Protein content of CHO-K1 suspension cells in exponential growth in a bioreactor (1 to 364 of 729)

CHO-K1 Chinese hamster ovary cells were grown in suspension in serum-free medium in 2 L batch bioreactors. Cells were taken during exponential growth, washed and lysed in detergent buffer to give a whole-cell protein extract.

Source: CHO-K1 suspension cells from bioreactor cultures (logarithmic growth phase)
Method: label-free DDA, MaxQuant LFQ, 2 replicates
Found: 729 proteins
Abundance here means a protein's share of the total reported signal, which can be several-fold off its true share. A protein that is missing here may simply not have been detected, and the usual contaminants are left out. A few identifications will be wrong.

Endoplasmic reticulum chaperone BiP (HSPA5) [5.7%]
Fructose-bisphosphate aldolase (Aldoa) [2.9%]
H1.2 linker histone, cluster member (LOC100752904) [2.8%]
Galectin (Lgals1) [2.2%]
Large ribosomal subunit protein eL29 (H671_4g12093) [2.2%]
60 kDa heat shock protein, mitochondrial (H671_2g6481) [2.1%]
60S ribosomal protein L13 (H671_3g8716) [1.7%]
Transketolase (Tkt) [1.6%]
Protein disulfide-isomerase (P4hb) [1.5%]
Calreticulin (H671_3g9525) [1.5%]
Annexin (Anxa1) [1.3%]
Large ribosomal subunit protein uL2 (Rpl8) [1.2%]
High mobility group protein B1 (H671_1g2886) [1.2%]
Serpinh1 [1.1%]
L-lactate dehydrogenase (Ldha) [1.1%]
Endoplasmin (Hsp90b1) [1%]
Cofilin 1, non-muscle (Cfl1) [1%]
Large ribosomal subunit protein uL3 (Rpl3) [0.97%]
Protein disulfide-isomerase (H671_8g19557) [0.96%]
60S ribosomal protein L6 (Rpl6) [0.92%]
40S ribosomal protein S3a (Rps3a1) [0.87%]
Protein S100 (S100a11) [0.82%]
Nucleolin (I79_022400) [0.8%]
Rps19 [0.74%]
Rpl23a [0.71%]
Hspe1 [0.66%]
Heterogeneous nuclear ribonucleoprotein C-like 1-like isoform 2 (Hnrnpc) [0.62%]
phosphopyruvate hydratase (I79_020676) [0.62%]
Reticulocalbin-3 (I79_024805) [0.62%]
Prelamin-A/C (I79_009616) [0.61%]
Nuclear migration protein nudC (I79_016187) [0.61%]
Large ribosomal subunit protein P2 (Rplp2) [0.61%]
Transgelin (Tagln2) [0.6%]
Heat shock protein Hsp20 containing protein (H671_4g13227) [0.58%]
Phosphatidylethanolamine-binding protein 1 (Pebp1) [0.58%]
Histone H3 (Hist2h3b) [0.57%]
Eukaryotic translation initiation factor 4B (Eif4b) [0.55%]
40S ribosomal protein S27 (Rps27) [0.54%]
Microtubule-associated protein (I79_011286) [0.54%]
T-complex protein 1 subunit alpha (I79_009786) [0.53%]
Peroxiredoxin-1 (I79_002954) [0.53%]
NSFL1 cofactor p47 (Nsfl1c) [0.52%]
Stip1 [0.52%]
Hspa8 [0.51%]
Fatty acid synthase (Fasn) [0.51%]
Elongation factor 1-delta (I79_018721) [0.49%]
C-1-tetrahydrofolate synthase, cytoplasmic (Mthfd1) [0.47%]
D-3-phosphoglycerate dehydrogenase (Phgdh) [0.46%]
T-complex protein 1 subunit beta (Cct2) [0.44%]
Rho GDP-dissociation inhibitor 1 (Arhgdia) [0.44%]
14-3-3 protein zeta/delta (Ywhaz) [0.43%]
Lamina-associated polypeptide 2, isoforms beta/delta/epsilon/gamma (H671_1g3499) [0.42%]
Catalase (Cat) [0.41%]
Myosin-9 (H671_2g5970) [0.41%]
Stress-70 protein, mitochondrial (I79_009139) [0.41%]
Chondroitin sulfate proteoglycan 4 (I79_003599) [0.4%]
Calu [0.4%]
60S ribosomal protein L4 (I79_006739) [0.38%]
Histone H2A (LOC100757539) [0.38%]
protein deglycase (Park7) [0.37%]
Filamin, beta (Flnb) [0.37%]
Histone H2A (H2afv) [0.36%]
Radixin (Rdx) [0.35%]
Eif4g1 [0.35%]
Cald1 [0.35%]
Cell division control protein 42 homolog (Cdc42) [0.34%]
RNA helicase (Ddx3x) [0.34%]
Bifunctional purine biosynthesis protein ATIC (Atic) [0.33%]
Rpl24 [0.33%]
6-phosphogluconate dehydrogenase, decarboxylating (I79_023445) [0.32%]
Cytoskeleton-associated protein 4 (I79_017443) [0.32%]
Fumarate hydratase, mitochondrial (Fh) [0.32%]
Hnrnpab [0.32%]
Prkcsh [0.32%]
Triosephosphate isomerase (I79_017439) [0.31%]
26S proteasome non-ATPase regulatory subunit 2 (Psmd2) [0.31%]
Lrpap1 [0.3%]
Bifunctional phosphoribosylaminoimidazole carboxylase/phosphoribosylaminoimidazole succinocarboxamide synthetase (PAICS) [0.3%]
Vigilin (Hdlbp) [0.3%]
Large ribosomal subunit protein uL29 (Rpl35) [0.3%]
Large ribosomal subunit protein uL14 (Rpl23) [0.29%]
ATP synthase subunit beta (I79_013474) [0.29%]
Rps15 [0.29%]
Chloride intracellular channel protein (Clic1) [0.28%]
Aconitate hydratase, mitochondrial (Aco2) [0.28%]
Hnrnpd [0.28%]
Mapre1 [0.27%]
Glutathione S-transferase (I79_018157) [0.27%]
Tpm3 [0.27%]
T-complex protein 1 subunit delta (I79_008649) [0.27%]
Ywhab [0.27%]
T-complex protein 1 subunit gamma (Cct3) [0.26%]
Ubiquitin-like modifier-activating enzyme 1 (Uba1) [0.26%]
Ribosomal L1 domain-containing protein 1 (Rsl1d1) [0.26%]
Dolichyl-diphosphooligosaccharide--protein glycosyltransferase subunit 1 (Rpn1) [0.26%]
T-complex protein 1 subunit epsilon (Cct5) [0.25%]
Alanine--tRNA ligase, cytoplasmic (Aars) [0.25%]
Septin-9 (I79_004785) [0.25%]
Hyou1 [0.25%]
SH3 domain-binding glutamic acid-rich-like protein (Sh3bgrl) [0.25%]
protein disulfide-isomerase (I79_007616) [0.25%]
Na(+)/H(+) exchange regulatory cofactor NHE-RF (Slc9a3r1) [0.24%]
Eukaryotic translation initiation factor 3 subunit A (EIF3A) [0.24%]
Proliferation-associated protein 2G4 (Pa2g4) [0.23%]
Galectin (I79_006244) [0.23%]
Integrin beta (Itgb1) [0.23%]
Rpl36a [0.23%]
ATP synthase subunit alpha (Atp5a1) [0.23%]
Lupus La protein homolog (Ssb) [0.22%]
Cytochrome c oxidase subunit 4 (LOC100770670) [0.21%]
Tropomyosin alpha-1 chain-like protein (Tpm4) [0.21%]
Protein S100-A10 (S100a10) [0.21%]
Probable ATP-dependent RNA helicase DDX5 (Ddx5) [0.21%]
High mobility group protein B2 (I79_011363) [0.21%]
peptidylprolyl isomerase (Fkbp9) [0.2%]
Cyb5a [0.2%]
60S ribosomal protein L18a (Rpl18a) [0.18%]
Exportin-2 (Cse1l) [0.18%]
Cytochrome c oxidase subunit 5B, mitochondrial (LOC100768321) [0.18%]
Pdcd6ip [0.18%]
Histone H1.0 (LOC100752547) [0.18%]
Transaldolase (Taldo1) [0.17%]
Triosephosphate isomerase (I79_012448) [0.17%]
Tubulin beta chain (H671_1g3330) [0.17%]
28 kDa heat- and acid-stable phosphoprotein (Pdap1) [0.16%]
Glutathione S-transferase (LOC100753254) [0.16%]
Cytochrome c oxidase subunit 5A, mitochondrial (I79_019691) [0.16%]
ATPase inhibitor, mitochondrial (Atp5if1) [0.16%]
Heat shock protein 105 kDa (Hsph1) [0.15%]
Eef1b2 [0.15%]
Ribosomal protein L37 (H671_8g19700) [0.15%]
Nucleophosmin (I79_020971) [0.15%]
Acetyl-CoA acetyltransferase, cytosolic (LOC100760000) [0.15%]
Myosin-10 (Myh10) [0.15%]
Farnesyl pyrophosphate synthase (I79_007989) [0.15%]
Far upstream element-binding protein 2 (I79_008220) [0.15%]
Aldo-keto reductase family 1 member A1 (Akr1a1) [0.15%]
KH domain-containing, RNA-binding, signal transduction-associated protein 1 (Khdrbs1) [0.14%]
Eif3c [0.14%]
Small ribosomal subunit protein RACK1 (I79_011006) [0.14%]
Drebrin (H671_3g8828) [0.14%]
Ferritin (I79_022098) [0.14%]
Cytochrome b-c1 complex subunit 1, mitochondrial (I79_011272) [0.14%]
Ribosome-binding protein 1 (I79_001876) [0.13%]
Protein disulfide-isomerase A3 (I79_003765) [0.13%]
Apoptosis-inducing factor 1, mitochondrial (Aifm1) [0.13%]
Intercellular adhesion molecule 1 (ICAM1) [0.13%]
Cathepsin Z (ctsz) [0.13%]
Dihydrolipoyl dehydrogenase (Dld) [0.13%]
H/ACA ribonucleoprotein complex subunit 2 (I79_022499) [0.13%]
Canopy FGF signaling regulator 2 (Cnpy2) [0.13%]
Annexin (Anxa5) [0.13%]
Large ribosomal subunit protein uL15 (Rpl27a) [0.12%]
Blvrb [0.12%]
Malate dehydrogenase (Mdh1) [0.12%]
DNA topoisomerase I (I79_015397) [0.12%]
Crip2 [0.12%]
Myb-binding protein 1A (I79_013731) [0.12%]
PDZ and LIM domain 1 (elfin) (Pdlim1) [0.12%]
Large ribosomal subunit protein uL5 (Rpl11) [0.12%]
Atp1a1 [0.12%]
Charged multivesicular body protein 4b (I79_007487) [0.12%]
Cornifin-A-like protein (H671_1g3742) [0.12%]
Succinate dehydrogenase [ubiquinone] flavoprotein subunit, mitochondrial (I79_022646) [0.12%]
Lamp1 [0.12%]
Prohibitin (Phb) [0.12%]
Src substrate cortactin (Cttn) [0.12%]
Neutral alpha-glucosidase AB (Ganab) [0.12%]
Glutathione S-transferase (Gstm3) [0.11%]
V-type proton ATPase subunit G (Atp6v1g1) [0.11%]
Cytosol aminopeptidase (H671_1g2904) [0.11%]
Septin (I79_021290) [0.11%]
Strap [0.11%]
Macrophage-capping protein (I79_012882) [0.11%]
Microsomal glutathione S-transferase 1 (Mgst1) [0.11%]
Caprin1 [0.11%]
Vinculin (I79_002180) [0.11%]
Hematological and neurological expressed 1-like protein (I79_007934) [0.11%]
Rab GDP dissociation inhibitor (Gdi2) [0.11%]
Ogdh [0.11%]
Rplp0 [0.1%]
Sfpq [0.1%]
protein-serine/threonine phosphatase (I79_002584) [0.1%]
NADH-cytochrome b5 reductase (LOC100773531) [0.1%]
Hematological and neurological expressed 1 protein (H671_7g18832) [0.1%]
Microtubule-associated protein 6 (I79_025566) [0.1%]
Ezr [0.1%]
NADH dehydrogenase [ubiquinone] flavoprotein 3, mitochondrial (Ndufv3) [0.1%]
Txndc5 [0.1%]
Proteasomal ubiquitin receptor ADRM1 (Adrm1) [0.099%]
T-complex protein 1 subunit theta (I79_000779) [0.098%]
Beta-2-microglobulin (I79_003745) [0.098%]
Progranulin (Grn) [0.097%]
Inosine-5-monophosphate dehydrogenase (Impdh2) [0.097%]
Lysine--tRNA ligase (Kars1) [0.096%]
Immt [0.096%]
Clusterin (Clu) [0.095%]
Prefoldin subunit 2 (Pfdn2) [0.095%]
Acetyl-CoA acetyltransferase, mitochondrial (Acat1) [0.094%]
Rac GTPase-activating protein 1 (Racgap1) [0.094%]
14-3-3 protein eta (I79_011108) [0.092%]
Small ribosomal subunit protein uS4 (I79_017852) [0.092%]
Histone H3.1t (I79_010126) [0.092%]
Eif2s3x [0.088%]
Leukocyte elastase inhibitor (Serpinb1) [0.088%]
Arpp19 [0.088%]
Nucleolar RNA helicase 2 (I79_006060) [0.087%]
26S proteasome non-ATPase regulatory subunit 4 (Psmd4) [0.086%]
Ubiquitin carboxyl-terminal hydrolase (Usp5) [0.086%]
Adenylyl cyclase-associated protein (Cap1) [0.086%]
Ugp2 [0.085%]
Cystatin-B (Cstb) [0.085%]
Vimentin (Vim) [0.085%]
Monofunctional C1-tetrahydrofolate synthase, mitochondrial (Mthfd1l) [0.085%]
Fbl [0.085%]
Cysteine and glycine-rich protein 1 (Csrp1) [0.084%]
Terpene cyclase/mutase family member (Lss) [0.084%]
Nuclear mitotic apparatus protein 1 (H671_3g8568) [0.084%]
D-dopachrome decarboxylase (LOC100765163) [0.084%]
NPC intracellular cholesterol transporter 2 (Npc2) [0.084%]
Eef2 [0.084%]
Serine/arginine repetitive matrix protein 2 (I79_022432) [0.084%]
Calpastatin (I79_006176) [0.084%]
Non-selective voltage-gated ion channel VDAC2 (Vdac2) [0.083%]
Gpc1 [0.083%]
Basigin (I79_009191) [0.082%]
LRP chaperone MESD (Mesd) [0.082%]
Pre-mRNA-processing factor 19 (I79_021945) [0.082%]
Kxd1 [0.08%]
Lamb1 [0.08%]
Poly(rC)-binding protein 1 (Pcbp1) [0.08%]
T-complex protein 1 subunit eta (H671_8g19533) [0.08%]
Adenylate kinase 2, mitochondrial (I79_006890) [0.078%]
U2 small nuclear ribonucleoprotein A (I79_005480) [0.078%]
Bifunctional glutamate/proline--tRNA ligase (I79_000086) [0.078%]
Neuroblast differentiation-associated protein AHNAK-like protein (H671_3g9664) [0.077%]
Sterol carrier protein 2 (Scp2) [0.077%]
Periaxin (H671_3g10301) [0.077%]
Sparc [0.076%]
Coiled-coil-helix-coiled-coil-helix domain-containing protein 2 (LOC100754041) [0.076%]
Nsdhl [0.075%]
Snd1 [0.074%]
Ubiquitin carboxyl-terminal hydrolase (H671_1g3085) [0.074%]
Vesicle-associated membrane protein-associated protein A (I79_016331) [0.074%]
Sushi, von Willebrand factor type A, EGF and pentraxin domain-containing protein 1 (I79_014532) [0.073%]
ATP-binding cassette sub-family E member 1 (Abce1) [0.072%]
Proliferating cell nuclear antigen (Pcna) [0.072%]
Kinesin-like protein (H671_3g9463) [0.072%]
Actin-related protein 2/3 complex subunit (Arpc1b) [0.072%]
Ribonuclease inhibitor (Rnh1) [0.072%]
Pls3 [0.072%]
Peroxiredoxin-6 (H671_5g14835) [0.071%]
ATP-binding cassette sub-family F member 1 (Abcf1) [0.071%]
Pyridoxal kinase (I79_024458) [0.069%]
Large neutral amino acids transporter small subunit 1 (Slc7a5) [0.068%]
Bone marrow stromal antigen 2 (H671_1g3972) [0.068%]
Rpsa [0.068%]
Hsp90 co-chaperone Cdc37 (Cdc37) [0.068%]
Serine--tRNA ligase, cytoplasmic (Sars1) [0.067%]
Succinate--CoA ligase [ADP/GDP-forming] subunit alpha, mitochondrial (SUCLG1) [0.067%]
peptidylprolyl isomerase (I79_001345) [0.067%]
Plectin (I79_015376) [0.067%]
UDP-glucuronosyltransferase (LOC100755423) [0.067%]
Eukaryotic translation initiation factor 2 subunit 1 (Eif2s1) [0.067%]
Importin subunit alpha (Kpna2) [0.065%]
protein disulfide-isomerase (I79_021203) [0.065%]
Drebrin-like protein (H671_1g1705) [0.064%]
Glycyl-tRNA synthetase (I79_010870) [0.064%]
Elongin-C (Eloc) [0.064%]
Peptidyl-prolyl cis-trans isomerase (Ppib) [0.064%]
Hydroxymethylglutaryl-CoA synthase (Hmgcs1) [0.064%]
Leucine-rich PPR motif-containing protein, mitochondrial (Lrpprc) [0.063%]
26S proteasome non-ATPase regulatory subunit 6 (Psmd6) [0.062%]
26S proteasome non-ATPase regulatory subunit 9 (Psmd9) [0.062%]
LIM domain and actin binding 1 (Lima1) [0.062%]
tRNA-splicing ligase RtcB homolog (Rtcb) [0.062%]
Prelamin-A/C-like isoform 1 (H671_2g6350) [0.062%]
Large ribosomal subunit protein uL6 (Rpl9) [0.062%]
Eif1a [0.061%]
BAG family molecular chaperone regulator 3 (Bag3) [0.061%]
Elongation factor Tu, mitochondrial (H671_3g10221) [0.061%]
ATPase family AAA domain-containing protein 3A (LOC100772005) [0.061%]
Acaa2 [0.06%]
B-cell receptor-associated protein (H671_xg20656) [0.06%]
N-alpha-acetyltransferase 50 (I79_003540) [0.06%]
Isocitrate dehydrogenase [NAD] subunit, mitochondrial (I79_003570) [0.059%]
Isopentenyl-diphosphate Delta-isomerase 1 (Idi1) [0.059%]
Nucleolar and coiled-body phosphoprotein 1 isoform X1 (Nolc1) [0.059%]
Dihydrolipoamide acetyltransferase component of pyruvate dehydrogenase complex (I79_009418) [0.059%]
Bifunctional methylenetetrahydrofolate dehydrogenase/cyclohydrolase (H671_8g19567) [0.058%]
Prefoldin subunit 3 (Vbp1) [0.058%]
Heme oxygenase (Hmox2) [0.058%]
Splicing factor 3A subunit 1 (Sf3a1) [0.058%]
Suppressor of G2 allele of SKP1-like (I79_019794) [0.057%]
Partner of Y14 and mago (I79_013513) [0.057%]
HECT-type E3 ubiquitin transferase (I79_000157) [0.057%]
Filamin-A (H671_xg20754) [0.056%]
Nucleolar protein 56 (Nop56) [0.056%]
Aldehyde dehydrogenase family 16 member A1 (Aldh16a1) [0.055%]
Eukaryotic translation initiation factor 3 subunit G (Eif3g) [0.055%]
Zyxin (H671_1g3484) [0.054%]
Peptidyl-prolyl cis-trans isomerase (I79_011990) [0.053%]
U1 small nuclear ribonucleoprotein 70 kDa (Snrnp70) [0.053%]
non-specific serine/threonine protein kinase (Pak2) [0.053%]
Dipeptidyl peptidase 2 (Dpp7) [0.053%]
Pafah1b3 [0.052%]
Cathepsin B (Ctsb) [0.051%]
Isocitrate dehydrogenase (Idh1) [0.051%]
Perilipin-4 (H671_5g15167) [0.05%]
Leukotriene A-4 hydrolase (I79_007819) [0.05%]
Heterogeneous nuclear ribonucleoprotein Q (Syncrip) [0.05%]
protein disulfide-isomerase (Creld1) [0.05%]
Endothelial differentiation-related factor 1 (I79_023202) [0.049%]
Septin-2 (Septin2) [0.049%]
Spectrin beta chain, brain 1 isoform 1 (H671_1g1302) [0.049%]
26S proteasome non-ATPase regulatory subunit 7 (Psmd7) [0.048%]
threonine--tRNA ligase (Tars1) [0.048%]
Eukaryotic translation initiation factor 5A (Eif5a) [0.047%]
General vesicular transport factor p115 (I79_020190) [0.047%]
Cad [0.047%]
Apoptotic chromatin condensation inducer in the nucleus (I79_013410) [0.047%]
Endoplasmic reticulum resident protein 29 (Erp29) [0.046%]
Eukaryotic translation initiation factor 3 subunit I (Eif3i) [0.046%]
Cell division control protein 2-like (Cdk1) [0.046%]
26S proteasome non-ATPase regulatory subunit 11 (I79_001065) [0.046%]
Aspartate aminotransferase (Got2) [0.046%]
Microtubule-associated protein 1B (I79_010564) [0.046%]
CD166 antigen (Alcam) [0.045%]
ATP-dependent Clp protease proteolytic subunit (Clpp) [0.045%]
Prefoldin subunit 5 (Pfdn5) [0.045%]
Ras GTPase-activating-like protein IQGAP1 (I79_022378) [0.045%]
26S proteasome non-ATPase regulatory subunit 12 (Psmd12) [0.045%]
Sulfurtransferase (I79_023361) [0.044%]
Amino acid transporter heavy chain SLC3A2 (I79_023340) [0.044%]
Cytosolic non-specific dipeptidase (Cndp2) [0.044%]
Glutathione synthetase (Gss) [0.044%]
Thimet oligopeptidase (I79_013857) [0.043%]
Swi5-dependent recombination DNA repair protein 1 homolog (LOC100755061) [0.043%]
THO complex subunit 4 (I79_002401) [0.043%]
Small nuclear ribonucleoprotein Sm D1 (Snrpd1) [0.042%]
Glucose-6-phosphate 1-dehydrogenase (G6pdx) [0.042%]
Fus [0.042%]
Adenylosuccinate lyase (Adsl) [0.042%]
GrpE protein homolog (Grpel1) [0.042%]
Heme oxygenase (Hmox1) [0.042%]
Protein canopy homolog 3 (Cnpy3) [0.041%]
Aminoacyl tRNA synthase complex-interacting multifunctional protein 2 (AIMP2) [0.041%]
Laminin subunit alpha-5 (Lama5) [0.04%]
Coatomer subunit gamma (Copg1) [0.04%]
Actn1 [0.04%]
Heme-binding protein 1 (Hebp1) [0.04%]
Glutaredoxin-1 (Glrx) [0.04%]
Liver carboxylesterase 1 (I79_019630) [0.039%]
aldose reductase (Akr1b1) [0.039%]
Retrovirus-related Gag polyprotein (I79_004974) [0.039%]
Adenosine kinase (ADK) [0.039%]
P4ha1 [0.038%]
Acidic leucine-rich nuclear phosphoprotein 32 family member (H671_5g15186) [0.037%]
Hnrnpll [0.037%]
Macrophage migration inhibitory factor (Mif) [0.037%]
Cytochrome c1, heme protein, mitochondrial (I79_015367) [0.036%]
ATP synthase peripheral stalk subunit OSCP, mitochondrial (H671_4g11691) [0.036%]
Mitochondrial import inner membrane translocase subunit (Timm9) [0.036%]
26S proteasome non-ATPase regulatory subunit 5 (I79_024849) [0.036%]

The top of the list is dominated by endoplasmic reticulum chaperones and folding enzymes (BiP, endoplasmin, calreticulin, protein disulfide-isomerases), ribosomal proteins and glycolytic enzymes, as expected for a fast-growing secretory cell line. Linker histone H1.2 and HMGB1 also rank high among the most abundant proteins.